14-3-3 protein epsilon (14-3-3epsilon), Drosophila melanogaster

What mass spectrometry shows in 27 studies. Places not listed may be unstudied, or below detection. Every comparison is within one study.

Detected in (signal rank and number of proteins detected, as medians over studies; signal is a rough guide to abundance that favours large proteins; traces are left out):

S2 cells  rank 11 of 1400 (1 study)
testis  rank 40 of 5700 (1 study)
S2R+ cells  rank 35 of 4200 (1 study)
prepupa  rank 50 of 6900 (1 study)
head  rank 50 of 4600 (4 studies, 31 to 66)
S2 cells (Drosophila melanogaster with Cricket paralysis virus)  rank 21 of 750 (2 studies, 11 to 31)
embryo  rank 43 of 1600 (1 study)
midgut  rank 54 of 1400 (3 studies, 42 to 87)
preblastoderm embryo extract  rank 75 of 2500 (1 study)
whole body  rank 110 of 3100 (3 studies, 90 to 160)
larva  rank 170 of 5100 (2 studies, 160 to 180)
flight muscle  rank 120 of 2200 (1 study)
trachea  rank 67 of 700 (1 study)
male accessory gland  rank 290 of 1500 (1 study)
female reproductive tract  rank 380 of 1700 (1 study)

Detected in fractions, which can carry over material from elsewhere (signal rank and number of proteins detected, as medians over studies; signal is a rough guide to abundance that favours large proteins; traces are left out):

L2-4 cells, cytoplasm  rank 10 of 3300 (1 study)
L2-4 cells, membranes  rank 19 of 3900 (1 study)
L2-4 cells, soluble nuclear extract  rank 47 of 3800 (1 study)
L2-4 cells, chromatin  rank 64 of 3400 (1 study)
S2 cells, lipid droplets  rank 150 of 4100 (1 study)
L2-4 cells, final pellet  rank 140 of 3300 (1 study)
embryo, nuclear matrix  rank 150 of 1300 (1 study)
Kc167 cells, nucleus  rank 260 of 3600 (1 study)
ovarian somatic cells, chromatin  rank 130 of 690 (1 study)

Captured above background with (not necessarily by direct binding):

anti-FLAG pull-downs from Drosophila melanogaster OSCs expressing Shu-FLAG vs anti-FLAG pull-downs from Drosophila melanogaster OSCs expressing luciferase-FLAG | Shu-FLAG pull-down vs luciferase-FLAG pull-down | 2.8× (n=3)
anti-GFP pull-downs from ovaries of Drosophila melanogaster expressing GFP-tagged proteins | GFP-Fbxo42 pull-down vs GFP alone | 6.7× (n=2)
anti-Myc immunoprecipitates from Drosophila melanogaster S2 cells | Myc::Ecd wild-type pull-down vs mock | 2.1× (n=4)
anti-Myc immunoprecipitates from Drosophila melanogaster S2 cells | Myc::Ecd del34 pull-down vs mock | 3.6× (n=4)